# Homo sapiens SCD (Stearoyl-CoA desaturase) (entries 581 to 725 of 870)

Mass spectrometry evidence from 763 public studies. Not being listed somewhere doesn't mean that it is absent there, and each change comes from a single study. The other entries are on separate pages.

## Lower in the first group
riboflavin-deficient vs 1 µM riboflavin medium, 96 h, in human A375 melanoma cells: 2.9-fold (n=5)
riboflavin-deficient vs 1 µM riboflavin medium, 144 h, in human A375 melanoma cells: 9.7-fold (n=5)
CR-1-31-B (10 nM, 36 h) vs DMSO, in human A375 melanoma cells: 2-fold (n=4)
CR-1-31-B (10 nM, 36 h) vs DMSO, in BRAF-inhibitor-resistant human A375R melanoma cells selected with PLX4032: 4-fold (n=4)
PR8 wild-type influenza A virus infection vs mock, in human A549 cells: 6.7-fold (n=6)
PR8 virus with NS1 F103/M106 infection vs mock, in human A549 cells: 15-fold (n=6)
NS1 G184R vs NS1 G184 virus (S103/I106 background), in human A549 cells: 2.3-fold (n=6)
bleomycin (60 ug/mL, 72 h) vs DMSO control, in human A549 lung adenocarcinoma cells: 2.4-fold (n=5)
dexamethasone (1 µM, 48 h) vs untreated, in human A549 lung adenocarcinoma cells: 1.5-fold (n=4)
influenza A virus infection (18 h) vs mock, in human A549 cells: 6.5-fold (n=3)
cisplatin vs dimethylformamide vehicle, in human A549 lung carcinoma cells: 1.6-fold (n=5)
SARS-CoV-2 infection (24 h) vs mock, in human A549-ACE2 cells: 2.1-fold (n=4)
tubercidin vs DMSO, SARS-CoV infected, in human A549-ACE2 cells: 1.6-fold (n=4)
tubercidin vs DMSO, SARS-CoV-2 infected, in human A549-ACE2 cells: 1.6-fold (n=4)
SARS-CoV-2 infection (24 h) vs uninfected, in human A549-ACE2 cells: 2.1-fold (n=2)
SARS-CoV-2 infection vs mock, in primary human brain astrocytes cultured from healthy cortical tissue: 1.5-fold (n=3)
24 h after induction vs uninduced, both DMSO vehicle, in chromatin fraction of human BLaER1 cells: 2.9-fold (n=3)
prototypic OROV BeAn infection vs mock, in brain organoids derived from human induced pluripotent stem cells: quantified only in Mock (n=3)
novel reassortant OROV infection vs mock, in brain organoids derived from human induced pluripotent stem cells: quantified only in Mock (n=3)
triple-negative breast tumor vs matched adjacent non-tumor tissue, in surgically resected breast tissue from patients with triple-negative breast cancer: 2-fold (n=9)
SARS-CoV-2 infection vs mock, both vehicle-treated, in primary normal human bronchial epithelial cells (NHBE) grown in culture: 1.6-fold (n=6)
SARS-CoV-2 infection (24 h) vs mock, in human Calu-3 cells: 2.5-fold (n=3)
ancestral SARS-CoV-2 (3 days) vs UV-inactivated ancestral virus, in human Calu-3 lung adenocarcinoma cells: 1.5-fold (n=3)
ancestral SARS-CoV-2 (3 days) vs not infected, in human Calu-3 lung adenocarcinoma cells: 1.5-fold (n=3)
alpha variant SARS-CoV-2 (3 days) vs not infected, in human Calu-3 lung adenocarcinoma cells: 1.7-fold (n=3)
ancestral SARS-CoV-2 (7 days) vs UV-inactivated ancestral virus, in human Calu-3 lung adenocarcinoma cells: 1.3-fold (n=3); this study has 2 more such comparisons
STBD1 siRNA knockdown vs control siRNA, in human clear cell renal cell carcinoma (ccRCC) cell line cells: 1.6-fold (n=3)
doxycycline-induced EWSR1-ERG knockdown vs untreated, in human CHLA-25 Ewing sarcoma cells with doxycycline-inducible EWSR1-ERG shRNA: 2.1-fold (n=3)
interferon gamma (600 ng/ml, 48 h) vs DMSO vehicle control, in colorectal cancer patient-derived organoid cells expanded in culture: 4.2-fold (n=3)
cortical organoids (IDMA medium) vs undifferentiated iPSCs, in 10-week cortical organoids differentiated from human induced pluripotent stem cells vs human induced pluripotent stem cells (UCLiOO017-A-1 line): 2.6-fold (n=3)
cortical organoids (BrainPhys medium) vs undifferentiated iPSCs, in 10-week cortical organoids differentiated from human induced pluripotent stem cells vs human induced pluripotent stem cells (UCLiOO017-A-1 line): 7.2-fold (n=3)
covalent PIN1 inhibitor CL41 vs DMSO, in cultured human cells: 1.4-fold (n=2)
covalent PIN1 inhibitor CL71 vs DMSO, in cultured human cells: 1.4-fold (n=2)
Torin vs DMSO, in cultured human cells (FamC set): 2.3-fold (n=4)
Torin vs DMSO, in cultured human cells (FamB set): 1.7-fold (n=4)
Torin plus CK2 inhibitor vs Torin alone, in cultured human cells (FamB set): 1.9-fold (n=4)
cysteine vs untreated, in human cultured cells: 1.6-fold (n=3)
14 days of differentiation (PBS) vs undifferentiated, in human neural stem cells differentiated in culture for 14 days vs human neural stem cells in culture: 2.5-fold (n=3)
30 days of differentiation vs undifferentiated stem cells, in human neocortex-derived neuroepithelial stem cell cultures: 11-fold (n=3)
60 days of differentiation vs undifferentiated stem cells, in human neocortex-derived neuroepithelial stem cell cultures: 9.7-fold (n=3)
90 days of differentiation vs undifferentiated stem cells, in human neocortex-derived neuroepithelial stem cell cultures: 8.7-fold (n=3)
120 days of differentiation vs undifferentiated stem cells, in human neocortex-derived neuroepithelial stem cell cultures: 4.8-fold (n=2)
GC7 vs untreated, in human DU145 prostate cancer cells: 1.9-fold (n=3)
embryoid bodies vs iPSCs, in embryoid bodies differentiated from human hi12 iPSCs vs human hi12 induced pluripotent stem cells: 2.1-fold (n=3)
embryoid body differentiation vs undifferentiated stem cells, in embryoid bodies differentiated from human H9 embryonic stem cells vs human H9 embryonic stem cells: 3.2-fold (n=3)
embryoid body differentiation vs undifferentiated stem cells, in embryoid bodies differentiated from human HS980 embryonic stem cells vs human HS980 embryonic stem cells: 3.1-fold (n=3)
late basophilic stage vs proerythroblast/early basophilic stage, in FACS-sorted erythroid cells from in vitro differentiation of human CD34+ hematopoietic stem and progenitor cells: 1.8-fold (n=4)
doxycycline-induced EWSR1-FLI1 knockdown vs untreated, in human EW-1 Ewing sarcoma cells with doxycycline-inducible EWSR1-FLI1 shRNA: 1.7-fold (n=3)
Sendai virus (8 h) vs uninfected, in human fibroblast cells: 1.4-fold (n=2)
SBDS siRNA vs AllStars control siRNA, 2 days, in human foreskin fibroblast line hFF: 1.5-fold (n=3)
SBDS siRNA vs AllStars control siRNA, 4 days, in human foreskin fibroblast line hFF: 1.5-fold (n=3)
HSV-1 infection 36 h vs 0 h, in human gingival fibroblasts cultured in vitro: 4.4-fold (n=3)
HSV-1 infection 48 h vs 0 h, in human gingival fibroblasts cultured in vitro: 4.8-fold (n=3)
HSV-1 infection 72 h vs 0 h, in human gingival fibroblasts cultured in vitro: 6.6-fold (n=3)
YRDC knockdown vs control knockdown, both in high threonine medium, in human GSC456 glioblastoma stem cells: 2.1-fold (n=4)
hydrocortisone (2.75 µM, 48 h) vs vehicle, in human H1944 lung adenocarcinoma cells grown after hormone deprivation: 2.2-fold (n=3)
USP18 knockout vs wild type, both treated with IFN, in human HAP1 cells: quantified only in WT + IFN (n=3)
IFNα2a vs untreated, in USP18 knockout, in human HAP1 cells: quantified only in KO (n=3)
TGFB1 (10 ng/mL, 48 h) vs untreated, in human HCCLM3 hepatocellular carcinoma cells: 4.6-fold (n=3)
20 µM berberine vs DMSO control, in human HCT116 colon cancer cells: quantified only in control (n=3, technical repeats)
40 µM berberine vs DMSO control, in human HCT116 colon cancer cells: 2.1-fold (n=3, technical repeats)
heat shock vs control, in crude chromatin fraction of human HEK293 cells: 1.6-fold (n=3)
MRPS27 knockout vs wild type, in human HEK293 cells: quantified only in wild-type (n=4)
BI03058451 (1 µM, 24 h) vs DMSO, in human HEK293 cells: 3.8-fold (n=3)
cycloheximide (100 µg/ml, 24 h) vs DMSO, in human HEK293 cells: 3.9-fold (n=3)
CC-885 (1 µM, 24 h) vs DMSO, in human HEK293 cells: 3.5-fold (n=3)
MFN2 knockout vs wild type, in human HEK293 cells: 1.8-fold (n=5)
COX6B1 knockout vs wild type, in human HEK293 cells: 7.5-fold (n=3)
ATP5F1B knockout vs wild type, in human HEK293 cells: 6.9-fold (n=3)
SDHA knockout vs control, in human HEK293 cells: 5.2-fold (n=3)
hypoxia (1% O2, 1 week) vs normoxia (21% O2), in human HEK293 wild-type cells: 5.5-fold (n=3)
doxycycline-induced AFG3L2 E408Q vs uninduced (DMSO), in human HEK cells with inducible His-tagged AFG3L2: 2-fold (n=5)
doxycycline-induced SPG7 E409Q vs uninduced (DMSO), in human HEK cells with inducible His-tagged SPG7: 2.8-fold (n=5)
ATPAF1, ATPAF2 and FMC1 triple knockout vs wild type, in mitoplasts from human HEK293 cells: 1.6-fold (n=2)
chronic heat stress 39 °C for 4 days vs 37 °C, Hsp90α knockout, in human HEK293T cells: 3.3-fold (n=3)
chronic heat stress 39 °C for 1 day vs 37 °C, Hsp90β knockout, in human HEK293T cells: 1.7-fold (n=3)
chronic heat stress 39 °C for 4 days vs 37 °C, Hsp90β knockout, in human HEK293T cells: 3.5-fold (n=3)
DMAC1 knockout vs wild type, in human HEK293T cells: 5.2-fold (n=3)
NDUFA8 knockout vs wild type, in human HEK293T cells: 1.6-fold (n=3)
NDUFAF4 knockout vs wild type, in human HEK293T cells: 1.6-fold (n=3)
NDUFB3 knockout vs wild type, in human HEK293T cells: 1.7-fold (n=3); this study has 2 more such comparisons
10-fold excess cysteine vs complete medium (24 h), in human HEK293T cells: 1.9-fold (n=4)
LYSET knockout vs wild type, in lysosomes purified from human HEK293T cells: 2.6-fold (n=3)
5 µM chlordecone vs DMSO vehicle (24 h), in differentiated human HepaRG cells: 2.3-fold (n=3)
5 µM chlordecone vs DMSO (24 h), in differentiated human HepaRG cells: 1.9-fold (n=3)
high-dose deoxynivalenol vs DMSO vehicle, in differentiated human HepaRG hepatocyte-like cells: quantified only in DMSO control (n=4)
day 20 of HC3X differentiation vs day 0 undifferentiated, in human induced pluripotent stem cells undergoing hepatogenic differentiation: 3.2-fold (n=4)
diclofenac plus interleukin-6 vs interleukin-6 alone, in human HepG2 hepatoma cells: 2.4-fold (n=3)
diclofenac vs DMSO vehicle, in human HepG2 hepatoma cells: 2.7-fold (n=3)
PRMT6 knockout vs none, both in JMJD5 knockout cells, in human HepG2 cells: 1.7-fold (n=3)
vaccinia virus 12 h vs 18 h mock, in human HFFF-TERT fibroblasts: 3.3-fold (n=3)
vaccinia virus 18 h vs 18 h mock, in human HFFF-TERT fibroblasts: 5.4-fold (n=3)
vaccinia virus infection (18 h) vs mock, in human HFFF-TERT fibroblasts, cell-surface glycoprotein enrichment: 2.7-fold (n=2)
MVA infection (8 h) vs mock-infected, in human HFFF-TERT telomerase-immortalised foreskin fibroblasts: 2.6-fold (n=2)
MVA infection (12 h) vs mock-infected, in human HFFF-TERT telomerase-immortalised foreskin fibroblasts: 4.2-fold (n=2)
MVA infection (18 h) vs mock-infected, in human HFFF-TERT telomerase-immortalised foreskin fibroblasts: 5.4-fold (n=2)
MVA infection with cytosine arabinoside (18 h) vs mock-infected, in human HFFF-TERT telomerase-immortalised foreskin fibroblasts: 5.5-fold (n=2)
venetoclax-azacitidine resistant subline vs parental, in human HL-60 acute myeloid leukemia cells: 1.6-fold (n=4)
sodium butyrate (0.5 mM, 5 days) vs undifferentiated, in human HL-60 clone 15 cells: 2.9-fold (n=4)
sodium butyrate plus IL-5 (5 days) vs undifferentiated, in human HL-60 clone 15 cells: 3.2-fold (n=4)
miR-940 overexpression vs control pre-miR transfection, in human HT-1080 fibrosarcoma cells: 2-fold (n=4)
PHD2 and GSTP1 double knockout vs control, in human HT29 colorectal cancer cells: 2.3-fold (n=3)
MERS-CoV infection (24 h) vs mock, in human Huh7 hepatoma cells: 2.2-fold (n=3)
Zika virus infection vs mock, in empty-vector control cells, in human Huh7.5 hepatoma cells transduced with lentivirus: quantified only in control mock (n=4)
dengue virus 2 infection vs mock, in empty-vector control cells, in human Huh7.5 hepatoma cells transduced with lentivirus: 4.1-fold (n=5)
replicative senescent vs proliferative, in NP-40-soluble fraction of human IMR90 lung fibroblasts: 1.7-fold (n=4)
replicative senescent vs proliferative, both ATP-supplemented, in NP-40-soluble fraction of human IMR90 lung fibroblasts: 1.6-fold (n=4)
hydrogen peroxide (2 h, lysed 24 h later) vs untreated, in proliferative early-passage human IMR90 lung fibroblasts: 2.1-fold (n=3)
induced hepatocytes vs iPSCs, both control, in induced hepatocytes differentiated from human iPSCs in culture vs human induced pluripotent stem cells: 7.8-fold (n=5)
Ngn2-induced neurons (18 days) vs hiPSCs, in human hiPSC-derived Ngn2-induced neurons vs human hiPSCs: 11-fold (n=2)
day 4 vs day 0 of neuronal differentiation, in H9 human embryonic stem cells differentiating into induced neurons by NGN2 induction: 2.5-fold (n=2)
day 6 vs day 0 of neuronal differentiation, in H9 human embryonic stem cells differentiating into induced neurons by NGN2 induction: 1.5-fold (n=2)
day 8 vs day 0 of neuronal differentiation, in H9 human embryonic stem cells differentiating into induced neurons by NGN2 induction: 3.2-fold (n=2)
day 10 vs day 0 of neuronal differentiation, in H9 human embryonic stem cells differentiating into induced neurons by NGN2 induction: 3.2-fold (n=2); this study has 2 more such comparisons
9 days of differentiation vs undifferentiated iPSCs, in human iPSC-derived NGN2-induced glial-free excitatory neurons (igNeurons) differentiated from iPSCs: 8.2-fold (n=3)
day 40 neurons vs undifferentiated iPSCs, in human iPSC-derived NGN2-induced glial-free excitatory neurons (igNeurons) differentiated from iPSCs: 19-fold (n=3)
FAM134C-GFP rescue vs double knockout without rescue, in human H9 embryonic stem cell-derived induced neurons at day 12 of differentiation: 1.5-fold (n=3)
day 7 of neuronal induction vs undifferentiated iPSCs, in human iPSC-derived cells carrying doxycycline-inducible NGN2, cultured feeder-free: 4.5-fold (n=3)
day 14 of neuronal induction vs undifferentiated iPSCs, in human iPSC-derived cells carrying doxycycline-inducible NGN2, cultured feeder-free: 4.7-fold (n=3)
live pathobiont cocktail (24 h) vs no treatment, in preterm infant-derived intestinal epithelial organoid monolayers: 1.6-fold (n=3)
pro-fibrotic conditions (no bFGF, higher seeding density) vs control (bFGF), in decellularized extracellular matrix deposited by iPSC-derived cardiac fibroblasts: 3.8-fold (n=3)
day 60 vs day 5 of maturation, wild type, in human iPSC-derived cardiomyocytes: 2.7-fold (n=3)
day 60 vs day 5 of maturation, cTnC D65A mutant, in human iPSC-derived cardiomyocytes: 2-fold (n=3)
iPSC-derived endothelial cells (day 21) vs undifferentiated iPSCs, in human iPSC-derived endothelial cells vs human induced pluripotent stem cells: 3-fold (n=3)
day 17 of differentiation vs day 0, in human induced pluripotent stem cells differentiated into keratinocytes in culture: 2-fold (n=5)
day 3 of neuronal differentiation vs undifferentiated iPSCs, in human KOLF2.1J iPSCs differentiated into neurons in culture: 1.6-fold (n=5)
day 7 of neuronal differentiation vs undifferentiated iPSCs, in human KOLF2.1J iPSCs differentiated into neurons in culture: 2.5-fold (n=5)
day 10 of neuronal differentiation vs undifferentiated iPSCs, in human KOLF2.1J iPSCs differentiated into neurons in culture: 4.6-fold (n=5)
day 14 of neuronal differentiation vs undifferentiated iPSCs, in human KOLF2.1J iPSCs differentiated into neurons in culture: 4.6-fold (n=5); this study has 2 more such comparisons
day 3 vs day 0 of doxycycline-induced NGN3 differentiation, in human NGN3-inducible iPSC-derived neurons (NGN3m line) differentiated in culture: 2.7-fold (n=3)
H1N1 (MOI 5, 48 h) vs mock infection, in human iPSC-derived (KOLF2.1J) neurons differentiated for 21 days: 1.9-fold (n=3)
HSV-1 (MOI 0.1, 5 days) vs mock infection, in human iPSC-derived (KOLF2.1J) neurons differentiated for 21 days: 2.2-fold (n=3)
HSV-1 (MOI 1, 5 days) vs mock infection, in human iPSC-derived (KOLF2.1J) neurons differentiated for 21 days: 1.6-fold (n=3)
apical-out suspension culture vs Matrigel culture, both in differentiation medium for 6 days, in human jejunal enteroids derived from adult stem cells: 8.4-fold (n=4)
CTL019 CAR-T cells (3 days) vs no CAR-T cells, non-targeting control, in human JeKo-1 mantle cell lymphoma cells with CRISPR activation: 2.2-fold (n=3)
chronic BRAF-inhibitor resistant vs parental, both DMSO-treated, in human K029A melanoma cells: 2-fold (n=3)
MYLIP knockdown vs non-targeting control, in lysosomes isolated by Lyso-IP from human K562 CRISPRi cells (total lysosomal extract): 1.5-fold (n=3)
imatinib-resistant ImR vs parental K562, both drug-free, in human K562 chronic myeloid leukemia cells and their imatinib-resistant derivative ImR: 1.6-fold (n=4)
imatinib vs untreated in K562, in human K562 chronic myeloid leukemia cells and their imatinib-resistant derivative ImR: 2.4-fold (n=4)
compound T (48 h) vs DMSO, in human LNCaP cells: 4.9-fold (n=3)
day 15 of differentiation vs day 0, wild type, in human LUHMES cells differentiated towards neurons in culture: 2.2-fold (n=3)
STARD7 shRNA knockdown vs control shRNA, in human MCF7 breast cancer cells: 2.2-fold (n=3)
Melbourne Medium vs conventional DMEM, both in 2D culture, in human MCF-7 breast cancer cells: 2.3-fold (n=4)
human plasma-like medium vs conventional DMEM, both in 2D culture, in human MCF-7 breast cancer cells: 3.2-fold (n=4)
tamoxifen-resistant (TAMR) vs parental, both serum-starved and unstimulated, in human MCF7 breast cancer cells: 6.3-fold (n=3)